# PF3D7_1469200 – Shewanella-like protein phosphatase 1, putative in Plasmodium falciparum

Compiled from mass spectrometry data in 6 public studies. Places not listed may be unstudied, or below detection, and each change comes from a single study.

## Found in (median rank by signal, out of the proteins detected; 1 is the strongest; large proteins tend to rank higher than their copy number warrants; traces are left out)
cultured cells [#1300 of 3800 (2 studies, 1200 to 1300)]
asexual blood stage (Plasmodium falciparum with Homo sapiens) [#1900 of 5900 (1 study)]
gametocytes [#1700 of 4300 (1 study)]
stage V gametocytes [#1300 of 2300 (1 study)]
cultured cells (Plasmodium falciparum with Homo sapiens) [#1800 of 2600 (1 study)]

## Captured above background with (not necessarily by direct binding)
streptavidin pull-downs from schizont-stage Plasmodium falciparum NF54 parasites cultured in human erythrocytes | PfSAMS-GFP-BirA pull-down vs wild-type NF54 control pull-down | quantified only in PfSAMS BioID (n=3)